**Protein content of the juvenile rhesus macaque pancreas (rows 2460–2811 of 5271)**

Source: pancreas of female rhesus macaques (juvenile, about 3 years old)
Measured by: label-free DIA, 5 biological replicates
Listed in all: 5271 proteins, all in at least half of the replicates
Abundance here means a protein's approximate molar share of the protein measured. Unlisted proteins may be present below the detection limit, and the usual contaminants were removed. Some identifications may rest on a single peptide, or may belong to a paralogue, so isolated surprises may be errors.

U6 snRNA-associated Sm-like protein LSm2 (LSM2)	17 ppm, detected in 4 of 5
Nucleolar and coiled-body phosphoprotein 1 (NOLC1)	17 ppm
Regulator of microtubule dynamics protein 1 (RMDN1)	17 ppm
Small ribosomal subunit protein mS23 (MRPS23)	17 ppm
Dynactin subunit 4 (DCTN4)	17 ppm
Alpha-mannosidase (MAN2A1)	17 ppm
DnaJ homolog subfamily C member 1 (DNAJC1)	17 ppm
Selenoprotein F (SELENOF)	17 ppm
H9FWY4	17 ppm
A0A1D5Q656	17 ppm
F6W6T0	17 ppm
Cyclin-dependent kinase 5 (CDK5)	17 ppm
Unconventional myosin-Vb (MYO5B)	17 ppm
Nondiscriminating glutamyl-tRNA synthetase EARS2, mitochondrial (EARS2)	17 ppm
BCL2 associated transcription factor 1 (BCLAF1)	17 ppm
FERM, ARHGEF and pleckstrin domain-containing protein 1 (FARP1)	17 ppm
Exocyst complex component 7 (EXOC7)	17 ppm
STAM-binding protein (STAMBP)	17 ppm
Coronin (CORO1C)	17 ppm
Cytidine deaminase (CDA)	17 ppm
Integrator complex subunit 5 (C14H11orf98)	17 ppm
A0A1D5QLH9	17 ppm, detected in 4 of 5
Cystatin-C (CST3)	17 ppm, detected in 4 of 5
eIF5-mimic protein 1 (BZW2)	17 ppm
A0A1D5RHL4	17 ppm
C-terminal-binding protein 2 (CTBP2)	16 ppm, detected in 4 of 5
ubiquitinyl hydrolase 1 (USP9X)	16 ppm
Sorting nexin-2 (SNX2)	16 ppm
Sorbin and SH3 domain containing 1 (SORBS1)	16 ppm
Monocarboxylate transporter 2 (SLC16A7)	16 ppm
Pulmonary surfactant-associated protein B (SFTPB)	16 ppm, detected in 4 of 5
KN motif and ankyrin repeat domain-containing protein 4 (EGK_00833)	16 ppm
A0A1D5R6B2	16 ppm
Phosphoribosylformylglycinamidine synthase (PFAS)	16 ppm
NUBP iron-sulfur cluster assembly factor 2, cytosolic (NUBP2)	16 ppm
A0A1D5QQ03	16 ppm
Transmembrane protein 238 (TMEM238)	16 ppm
Acyl-CoA dehydrogenase family member 10 isoform b (ACAD10)	16 ppm
Golgi associated, gamma adaptin ear containing, ARF binding protein 3 (GGA3)	16 ppm
ATP-dependent Clp protease proteolytic subunit (CLPP)	16 ppm
A0A1D5QXN2	16 ppm
Dpy-19 like C-mannosyltransferase 1 (DPY19L1)	16 ppm
A0A1D5RKP9	16 ppm, detected in 4 of 5
F6ZQQ1	16 ppm
Serine/threonine-protein phosphatase (PPP6C)	16 ppm
TOM1-like protein 1 (EGK_08545)	16 ppm
Pro-cathepsin H (CTSH)	16 ppm
Family with sequence similarity 114 member A2 (EGK_17051)	16 ppm
RNA-binding protein FXR1 (FXR1)	16 ppm
Large ribosomal subunit protein bL20m (MRPL20)	16 ppm
Laminin subunit alpha-2 (LAMA2)	16 ppm
N-alpha-acetyltransferase 35, NatC auxiliary subunit (NAA35)	16 ppm
Cytochrome P450 3A (EGK_13500)	16 ppm, detected in 4 of 5
LEM domain-containing protein 2 (LEMD2)	16 ppm
A0A1D5Q3W5	16 ppm
Secernin-1 isoform a (SCRN1)	16 ppm
Septin 10 (SEPTIN10)	16 ppm
Amino acid transporter (SLC1A4)	16 ppm
FACT complex subunit SSRP1 (SSRP1)	16 ppm
Regulation of nuclear pre-mRNA domain-containing protein (RPRD1B)	16 ppm
Pancreatic polypeptide (PPY)	16 ppm
Tetraspanin (CD82)	16 ppm
Protein PML (PML)	16 ppm
Serpin family F member 2 (SERPINF2)	16 ppm
Cation-independent mannose-6-phosphate receptor (IGF2R)	16 ppm
A0A1D5Q6T1	16 ppm
Nucleobindin-1 (NUCB1)	16 ppm
Sorting nexin 18 (SNX18)	16 ppm
protein-ribulosamine 3-kinase (FN3KRP)	16 ppm, detected in 4 of 5
PABS domain-containing protein (EGK_21522)	16 ppm
Programmed cell death protein 5 (PDCD5)	16 ppm
F6U8Z4	16 ppm
Retinal rod rhodopsin-sensitive cGMP 3',5'-cyclic phosphodiesterase subunit delta (PDE6D)	16 ppm
Growth hormone-inducible transmembrane protein (GHITM)	16 ppm
Threonine synthase-like 1 (THNSL1)	16 ppm
Shroom family member 2 (SHROOM2)	16 ppm, detected in 4 of 5
Signal recognition particle 54 kDa protein (SRP54)	16 ppm, detected in 4 of 5
D-aminoacyl-tRNA deacylase (DTD1)	16 ppm
LRAT domain containing 2 (LRATD2)	16 ppm
Tensin 1 (TNS1)	16 ppm
Intelectin 1 (ITLN1)	16 ppm
Clustered mitochondria protein homolog (CLUH)	16 ppm
Immunglobulin light chain variable region (A0A0H4LDP9)	16 ppm
RalA-binding protein 1 (RALBP1)	16 ppm
Tubulin-specific chaperone D (TBCD)	16 ppm
A0A1D5R894	16 ppm
Elongation factor Ts, mitochondrial (TSFM)	16 ppm
NADH-ubiquinone oxidoreductase chain 1 (ND1)	16 ppm
Creatine kinase B-type (CKB)	16 ppm
Phospholipase B-like (PLBD2)	16 ppm
Plakophilin 3 (PKP3)	16 ppm, detected in 4 of 5
BAG family molecular chaperone regulator 3 (BAG3)	16 ppm
Methionine--tRNA ligase, mitochondrial (MARS2)	16 ppm
Prostaglandin F2 receptor negative regulator (PTGFRN)	16 ppm
NHL repeat-containing protein 2 (NHLRC2)	16 ppm
All-trans-retinol 13,14-reductase (RETSAT)	16 ppm
Phosphoglycerate mutase (BPGM)	16 ppm, detected in 4 of 5
Sorting nexin (SNX6)	16 ppm
non-specific serine/threonine protein kinase (STK10)	16 ppm
A0A1D5Q808	16 ppm
F7HAW1	16 ppm
Protein SET (EGK_07308)	16 ppm
Ubiquitin carboxyl-terminal hydrolase 7 (USP7)	16 ppm
A0A1D5QHF6	15 ppm
Calcium-transporting ATPase (ATP2B1)	15 ppm
Serpin family F member 1 (SERPINF1)	15 ppm
AAA+ ATPase domain-containing protein (LOC114674453)	15 ppm
A0A1D5Q5E9	15 ppm
Cytochrome P450 (CYP2C76)	15 ppm
F6Q1W7	15 ppm
Ribosyldihydronicotinamide dehydrogenase [quinone] (NQO2)	15 ppm
Peroxisomal 2,4-dienoyl-CoA reductase [(3E)-enoyl-CoA-producing] (DECR2)	15 ppm
Biglycan (BGN)	15 ppm
Dehydrogenase/reductase SDR family member 11 (DHRS11)	15 ppm
Starch-binding domain-containing protein 1 (EGK_15767)	15 ppm
Trafficking protein particle complex subunit 5 (TRAPPC5)	15 ppm
A0A1D5Q7N3	15 ppm, detected in 4 of 5
Oxysterol-binding protein (OSBPL8)	15 ppm
A0A1D5QAV1	15 ppm
A0A1D5R057	15 ppm
NEDD8-activating enzyme E1 catalytic subunit (UBA3)	15 ppm
Reticulocalbin-1 (RCN1)	15 ppm
Recombining binding protein suppressor of hairless-like protein (RBPJL)	15 ppm, detected in 4 of 5
DCC-interacting protein 13-alpha (APPL1)	15 ppm
Prostaglandin E synthase 2 (PTGES2)	15 ppm
[F-actin]-monooxygenase MICAL1 (MICAL1)	15 ppm
Rho guanine nucleotide exchange factor 10 (ARHGEF10)	15 ppm
UDP-N-acetylglucosamine transferase subunit ALG14 (ALG14)	15 ppm, detected in 4 of 5
CD2 cytoplasmic tail binding protein 2 (CD2BP2)	15 ppm
Polymerase delta-interacting protein 2 (POLDIP2)	15 ppm
Complement factor H (CFH)	15 ppm
Target of myb1 membrane trafficking protein (TOM1)	15 ppm
F6XY31	15 ppm, detected in 4 of 5
Probable ATP-dependent RNA helicase DDX46 (DDX46)	15 ppm
glutathione transferase (GSTA4)	15 ppm
GRB10 interacting GYF protein 2 (GIGYF2)	15 ppm
CD34 molecule (CD34)	15 ppm, detected in 3 of 5
Soluble calcium-activated nucleotidase 1 (CANT1)	15 ppm, detected in 4 of 5
Large ribosomal subunit protein mL46 (MRPL46)	15 ppm
ATP binding cassette subfamily C member 3 (ABCC3)	15 ppm
Signal transducing adapter molecule 1 (STAM)	15 ppm
Transgelin (TAGLN3)	15 ppm
hexokinase (EGK_19775)	15 ppm
Tetraspanin (CD151)	15 ppm
Neurolysin, mitochondrial (EGK_16541)	15 ppm
Splicing factor 3B subunit 6 (SF3B6)	15 ppm
Protein AHNAK2 (AHNAK2)	15 ppm
Single Ig IL-1-related receptor (LOC100425060)	15 ppm
F6Y5F5	15 ppm
A0A1D5QU61	15 ppm
Tryptophan--tRNA ligase, mitochondrial (WARS2)	15 ppm
Ragulator complex protein LAMTOR3 (LAMTOR3)	15 ppm
Lysophosphatidylcholine acyltransferase 2 (LPCAT2)	15 ppm
Ribokinase (RBKS)	15 ppm
3-oxoacyl-[acyl-carrier-protein] synthase, mitochondrial (EGK_12150)	15 ppm
SWI/SNF related, matrix associated, actin dependent regulator of chromatin subfamily c member 2 (SMARCC2)	15 ppm
F6QDA6	15 ppm
Mitochondrial import inner membrane translocase subunit TIM14 (DNAJC19)	15 ppm, detected in 4 of 5
Replication factor C subunit 4 (RFC4)	15 ppm
WW domain binding protein 2 (WBP2)	15 ppm
Protein kinase C delta type (EGK_11560)	15 ppm
Homocysteine inducible ER protein with ubiquitin like domain 1 (HERPUD1)	15 ppm
A0A1D5Q6A8	15 ppm
WD repeat domain 5 (WDR5)	15 ppm
Pentatricopeptide repeat-containing protein 2, mitochondrial (PTCD2)	15 ppm
REST corepressor 3 (RCOR3)	15 ppm, detected in 4 of 5
Queuine tRNA-ribosyltransferase catalytic subunit 1 (QTRT1)	15 ppm
Oxysterol-binding protein (OSBPL2)	15 ppm
A0A1D5QNQ0	15 ppm, detected in 4 of 5
Methyl-CpG-binding protein 2 (MECP2)	15 ppm
NDRG family member 3 (NDRG3)	15 ppm
A0A1D5R3L5	15 ppm
Protein jagunal homolog 1 (JAGN1)	15 ppm, detected in 4 of 5
A0A1D5RB04	15 ppm
F7BTC4	15 ppm
Glia maturation factor (GMFB)	15 ppm
A0A1D5Q761	15 ppm
Polyamine-transporting ATPase 13A2 (ATP13A2)	15 ppm
A0A1D5QDE4	15 ppm
Small ribosomal subunit protein mS33 (MRPS33)	15 ppm
Small G protein signaling modulator 3 (SGSM3)	15 ppm
Myoferlin (MYOF)	15 ppm
Extended synaptotagmin-2 (ESYT2)	15 ppm
F6QAL8	15 ppm
NEDD8-activating enzyme E1 regulatory subunit (NAE1)	15 ppm
Secretory carrier-associated membrane protein (SCAMP5)	15 ppm
A0A1D5QC93	15 ppm
R3H domain and coiled-coil containing 1 (R3HCC1)	15 ppm
Nephrocystin-1 (NPHP1)	15 ppm
F6VB85	15 ppm
Hook microtubule tethering protein 1 (HOOK1)	15 ppm
Uridine 5'-monophosphate synthase (UMPS)	15 ppm
Galectin (LOC100427967)	15 ppm
Interferon-related developmental regulator 1 (IFRD1)	15 ppm
Elongation factor like GTPase 1 (EFL1)	15 ppm
Crk-like protein (CRKL)	15 ppm
Cell cycle and apoptosis regulator 2 (CCAR2)	14 ppm
Protein phosphatase 1A (PPM1A)	14 ppm
Ataxin 2 like (ATXN2L)	14 ppm
Heteroous nuclear ribonucleoprotein L like (HNRNPLL)	14 ppm
DnaJ homolog subfamily C member 10 (DNAJC10)	14 ppm
A0A1D5QKX0	14 ppm
Mitogen-activated protein kinase 13 (MAPK13)	14 ppm
F7GVF3	14 ppm
Nucleolar RNA helicase 2 (KIFBP)	14 ppm
Phosphatidylinositol-binding clathrin assembly protein (PICALM)	14 ppm
Immunglobulin light chain variable region (A0A0H4LVA9)	14 ppm, detected in 4 of 5
Heat shock 70 kDa protein 14 (HSPA14)	14 ppm, detected in 4 of 5
Sulfotransferase (EGK_05656)	14 ppm, detected in 4 of 5
MHC class II antigen (Mamu-DRA1)	14 ppm
5'-3' exoribonuclease (EGK_02716)	14 ppm
EI24 autophagy associated transmembrane protein (EI24)	14 ppm
Group XVI phospholipase A2 (PLAAT3)	14 ppm
A0A1D5QRD4	14 ppm
long-chain-fatty-acid--CoA ligase (ACSL3)	14 ppm
RNA methyltransferase-like protein 1 (RNMTL1)	14 ppm
von Willebrand factor A domain-containing protein 8 (VWA8)	14 ppm
Cytochrome P450 family 39 subfamily A member 1 (CYP39A1)	14 ppm
A0A1D5Q851	14 ppm
Synaptosomal-associated protein (SNAP23)	14 ppm
DNA polymerase (LOC719262)	14 ppm, detected in 3 of 5
Thyroid receptor-interacting protein 10 (EGK_10000)	14 ppm
Ran-binding protein 3 (RANBP3)	14 ppm
A0A1D5Q699	14 ppm
Actin-like protein 6A (ACTL6A)	14 ppm
Proton myo-inositol cotransporter (SLC2A13)	14 ppm, detected in 4 of 5
Iron-sulfur clusters transporter ABCB7, mitochondrial (ABCB7)	14 ppm
Alpha-(1,6)-fucosyltransferase (FUT8)	14 ppm
Cadherin-2 (CDH2)	14 ppm
Syntaxin-17 (STX17)	14 ppm, detected in 4 of 5
von Willebrand factor A domain-containing protein 1 (VWA1)	14 ppm
Peroxisomal bifunctional enzyme (EHHADH)	14 ppm
H9FN79	14 ppm
Golgin B1 (EGK_11346)	14 ppm
Calponin (CNN1)	14 ppm
Vacuolar protein sorting-associated protein 28 homolog (VPS28)	14 ppm
Mitochondrial fission process protein 1 (SEC14L2)	14 ppm
VAMP associated protein B and C (VAPB)	14 ppm
GPI inositol-deacylase (PGAP1)	14 ppm
EPM2A interacting protein 1 (EPM2AIP1)	14 ppm
Phosphoserine phosphatase (LOC715687)	14 ppm
Presequence protease, mitochondrial (PITRM1)	14 ppm
Endonuclease domain containing 1 (ENDOD1)	14 ppm
ATP-binding cassette sub-family F member 3 (ABCF3)	14 ppm
Mimitin, mitochondrial (NDUFAF2)	14 ppm
A0A1D5QRC5	14 ppm
A0A1D5QZS0	14 ppm
small monomeric GTPase (RAB9A)	14 ppm
SWI/SNF-related matrix-associated actin-dependent regulator of chromatin subfamily E member 1 (SMARCE1)	14 ppm
Rap1 GTPase-GDP dissociation stimulator 1 (RAP1GDS1)	14 ppm
WD repeat-containing protein 70 (WDR70)	14 ppm, detected in 4 of 5
Probable cysteine--tRNA ligase, mitochondrial (EGK_09461)	14 ppm
A0A1D5RCM4	14 ppm
A0A1D5QZU9	14 ppm
Conserved oligomeric Golgi complex subunit 6 (COG6)	14 ppm
Protein BRICK1 (BRK1)	14 ppm
CYFIP related Rac1 interactor B (CYRIB)	14 ppm
A0A1D5R6M4	14 ppm
Afamin (AFM)	14 ppm
Selenide, water dikinase 1 (SEPHS1)	14 ppm
Family with sequence similarity 114 member A1 (FAM114A1)	14 ppm
A0A1D5QNU0	14 ppm
Calmin (CLMN)	14 ppm
F6WYP5	14 ppm
Apolipoprotein A-IV (APOA4)	14 ppm
Tyrosine-protein phosphatase non-receptor type (PTPN11)	14 ppm
Syntaxin-binding protein 6 (STXBP6)	14 ppm, detected in 4 of 5
Chromosome 8 C8orf82 homolog (C8H8orf82)	14 ppm
Bax inhibitor 1 (TMBIM6)	14 ppm
ATP-binding cassette sub-family E member 1 (EGK_16133)	14 ppm, detected in 3 of 5
Collagen type V alpha 1 chain (COL5A1)	14 ppm, detected in 4 of 5
VPS26, retromer complex component B (VPS26B)	14 ppm
F7HMG3	14 ppm
Polypyrimidine tract-binding protein 3 (PTBP3)	14 ppm
A0A1D5Q507	14 ppm
F6T381	14 ppm
U5 small nuclear ribonucleoprotein 40 kDa protein (SNRNP40)	14 ppm
Retinol binding protein 1 (RBP1)	14 ppm
Ubiquitin carboxyl-terminal hydrolase (MINDY1)	14 ppm
Mitochondrial fission regulator (MTFR1L)	14 ppm, detected in 4 of 5
DnaJ heat shock protein family (Hsp40) member B1 (DNAJB1)	14 ppm
Interferon regulatory factor 2 binding protein 2 (IRF2BP2)	14 ppm
F7GLR3	14 ppm
Nucleolar transcription factor 1 (UBTF)	14 ppm
Glucosylceramidase (GBA1)	14 ppm
N-alpha-acetyltransferase 50 (EGK_11301)	14 ppm
F6RY62	14 ppm
Guided entry of tail-anchored proteins factor 1 (GET1)	14 ppm
Elongator complex protein 1 (ELP1)	14 ppm
Growth factor receptor bound protein 10 (GRB10)	14 ppm
peptidylprolyl isomerase (FKBP9)	14 ppm
Protein O-mannosyl-transferase TMTC3 (TMTC3)	14 ppm
Conserved oligomeric Golgi complex subunit 8 (EGK_12937)	14 ppm
A-kinase anchoring protein 12 (AKAP12)	14 ppm
RUN and FYVE domain containing 3 (RUFY3)	14 ppm
Calcium uniporter protein (MCU)	14 ppm
Wiskott-Aldrich syndrome protein family member (WASF2)	14 ppm
RAF proto-oncogene serine/threonine-protein kinase (RAF1)	14 ppm
Macrophage mannose receptor 1 (MRC1)	14 ppm, detected in 4 of 5
U2 small nuclear RNA auxiliary factor 1 (U2AF1)	14 ppm
Alanine--tRNA ligase (AARS2)	14 ppm, detected in 4 of 5
Vacuolar protein sorting 13 homolog A (VPS13A)	14 ppm
Elongation factor G, mitochondrial (GFM1)	14 ppm
Plasmalemma vesicle protein 1 (EGK_10300)	14 ppm
NLR family member X1 (EGK_06982)	14 ppm
Vacuolar protein sorting 13 homolog C (VPS13C)	14 ppm
glutathione transferase (LOC706634)	13 ppm
Sjoegren syndrome/scleroderma autoantigen 1 (ZNRD2)	13 ppm, detected in 4 of 5
BPTF-associated chromatin complex component 1 (C16H17orf49)	13 ppm
Protein FAM162A (FAM162A)	13 ppm
A0A1D5RE15	13 ppm
A0A1D5R7Q3	13 ppm
Transportin 2 (TNPO2)	13 ppm
F6YLF6	13 ppm
E3 ubiquitin-protein ligase RNF181 (RNF181)	13 ppm
F6W1Y8	13 ppm
O-phosphoseryl-tRNA(Sec) selenium transferase (SEPSECS)	13 ppm
Tyrosine-protein phosphatase non-receptor type 23 (PTPN23)	13 ppm
Large ribosomal subunit protein mL49 (MRPL49)	13 ppm
Plasmalemma vesicle associated protein (PLVAP)	13 ppm, detected in 4 of 5
Protein SCO2 homolog, mitochondrial (LOC716161)	13 ppm
NADH:ubiquinone oxidoreductase subunit V3 (NDUFV3)	13 ppm
Superkiller complex protein 2 (SKIC2)	13 ppm
Kallikrein 1 (KLK1)	13 ppm
EMILIN-1 (EMILIN1)	13 ppm
DNL-type zinc finger (DNLZ)	13 ppm
Tumor necrosis factor receptor type 1-associated DEATH domain protein (TRADD)	13 ppm
Mortality factor 4-like protein 2 (MORF4L2)	13 ppm, detected in 4 of 5
Actin-related protein 10 (ACTR10)	13 ppm
Integrin alpha-1 (ITGA1)	13 ppm
Tetraspanin (CD63)	13 ppm
Protein kinase cAMP-dependent type II regulatory subunit beta (PRKAR2B)	13 ppm
ATP-dependent RNA helicase DHX8 (DHX8)	13 ppm, detected in 3 of 5
Oligoribonuclease, mitochondrial (REXO2)	13 ppm
A0A1D5RL26	13 ppm, detected in 4 of 5
E3 ubiquitin-protein ligase ARIH1 (ARIH1)	13 ppm
E3 ubiquitin-protein ligase listerin (LTN1)	13 ppm
A0A1D5R216	13 ppm
A0A1D5R7H0	13 ppm
Adenosine 5'-monophosphoramidase HINT3 (HINT3)	13 ppm
Small ribosomal subunit protein mS26 (MRPS26)	13 ppm, detected in 4 of 5
VPS35 endosomal protein-sorting factor-like (VPS35L)	13 ppm
SPATS2-like protein isoform a (SPATS2L)	13 ppm
Transmembrane protein 87A (TMEM87A)	13 ppm
Ataxin-10 (ATXN10)	13 ppm
Exocyst complex component 5 (EXOC5)	13 ppm
L-aminoadipate-semialdehyde dehydrogenase-phosphopantetheinyl transferase (AASDHPPT)	13 ppm
Serine/threonine-protein kinase MRCK gamma (CDC42BPG)	13 ppm
RNA binding motif protein 10 (RBM10)	13 ppm, detected in 4 of 5
Coronin (CORO7)	13 ppm
E3 ubiquitin-protein ligase HECTD3 (HECTD3)	13 ppm
Prefoldin subunit 5 (PFDN5)	13 ppm